**GDPD1, Glycerophosphodiester phosphodiesterase domain containing 1 in Canis lupus**

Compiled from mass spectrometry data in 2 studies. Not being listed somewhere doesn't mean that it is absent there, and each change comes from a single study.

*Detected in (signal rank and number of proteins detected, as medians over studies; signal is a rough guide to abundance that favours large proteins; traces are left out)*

* endothelial colony-forming cells; #3800 of 7200 (1 study)

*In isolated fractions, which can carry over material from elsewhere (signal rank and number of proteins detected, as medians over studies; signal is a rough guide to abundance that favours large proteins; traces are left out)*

* jejunum, mucus; #780 of 3500 (1 study)
* duodenum, mucus; #930 of 3300 (1 study)